Title: Mus musculus Plppr2 – Phospholipid phosphatase-related protein type 2

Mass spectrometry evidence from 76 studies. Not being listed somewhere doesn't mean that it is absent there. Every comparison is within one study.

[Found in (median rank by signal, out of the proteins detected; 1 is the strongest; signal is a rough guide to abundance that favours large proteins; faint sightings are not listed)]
* hippocampal neurons: rank 1200 of 8000 (1 study)
* dentate gyrus: rank 1500 of 4700 (1 study)
* hippocampus: rank 1800 of 4700 (28 studies, middle half 1300 to 2400)
* primary neurons: rank 2700 of 9200 (1 study)
* corpus callosum: rank 2200 of 5100 (2 studies, 1900 to 2400)
* cerebral cortex: rank 2600 of 6800 (6 studies, 1400 to 3200)
* cortical neurons: rank 2900 of 6000 (5 studies, 1500 to 4900)
* cultured hippocampal neurons: rank 2500 of 4400 (1 study)
* hypothalamus: rank 3100 of 6600 (2 studies, 2600 to 3600)
* brain: rank 3300 of 6300 (18 studies, middle half 2800 to 4000)
* cortex: rank 3200 of 5400 (2 studies, 2700 to 3700)
* prefrontal cortex: rank 3500 of 6300 (2 studies, 3400 to 3700)
* cerebellum: rank 4400 of 6900 (3 studies, 2600 to 4700)
* thalamus: rank 5100 of 8800 (1 study)

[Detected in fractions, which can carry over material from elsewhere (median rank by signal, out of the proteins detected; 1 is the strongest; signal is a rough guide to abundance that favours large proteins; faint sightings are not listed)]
* brain, extracellular vesicles: rank 430 of 3700 (1 study)
* prefrontal cortex, synaptic membranes: rank 590 of 3100 (1 study)
* hippocampus, synaptic membranes: rank 630 of 2900 (1 study)
* hippocampus, P2 membrane fraction: rank 800 of 2900 (1 study)
* cerebellum, synaptic membranes: rank 880 of 3000 (1 study)
* hippocampus, synaptosomes: rank 1300 of 5600 (2 studies, 770 to 1900)
* cortical neuron soma, soma: rank 1700 of 5800 (1 study)

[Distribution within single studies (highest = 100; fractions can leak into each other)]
* hippocampus 100, cerebral cortex 54, cerebellum 26
* hippocampus 100, frontal cortex 59, septum 57, olfactory bulb 31, down to cerebellum 13

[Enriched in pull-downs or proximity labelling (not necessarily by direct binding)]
* PSD95 BioID pull-down vs luciferase BioID control — BioID streptavidin pull-downs from cultured mouse cortical neurons — 2.6× (n=3)
* PSD95 intrabody-TurboID vs control TurboID, wild-type mice, 1 month — biotinylated proteins captured from hippocampal CA1 pyramidal neurons of mice — 2.7× (n=4)
* PSD95 intrabody-TurboID vs control TurboID, AppNL-G-F mice, 1 month — biotinylated proteins captured from hippocampal CA1 pyramidal neurons of mice — 3× (n=4)
* PSD95 intrabody-TurboID vs control TurboID, wild-type mice, 6 months — biotinylated proteins captured from hippocampal CA1 pyramidal neurons of mice — 3.1× (n=4)
* PSD95-TurboID in stratum oriens vs control TurboID — biotinylated proteins captured from hippocampal CA1 of mice — 2.6× (n=4)
* PSD95-TurboID in stratum radiatum vs control TurboID — biotinylated proteins captured from hippocampal CA1 of mice — 4× (n=4)

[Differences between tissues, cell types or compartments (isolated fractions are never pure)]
* isolated brain endothelial cells vs full brain tissue — Mus musculus — quantified only in Full brain (n=4)
* cerebellum vs frontal cortex — Mus musculus — 4× lower (n=8)
* hippocampus vs cerebral cortex — Mus musculus — 1.7× higher (n=16)

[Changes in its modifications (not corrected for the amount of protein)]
* S330 phosphorylation (Q8VCY8): high KCl (56 mM, 5 min) vs low KCl (5.6 mM, 5 min) — cultured hippocampal neurons from mouse embryos (DIV21) — 1.5× lower (n=4)
* S330+S334 phosphorylation (Q8VCY8): TrkC D240A;D242A knock-in vs wild type — cortex of 4-6 week-old mice — 2× higher (n=4)
* S330+S334 phosphorylation (Q8VCY8): TrkC D240A;D242A knock-in vs wild type — hippocampus of 4-week-old mice — 1.5× higher (n=4)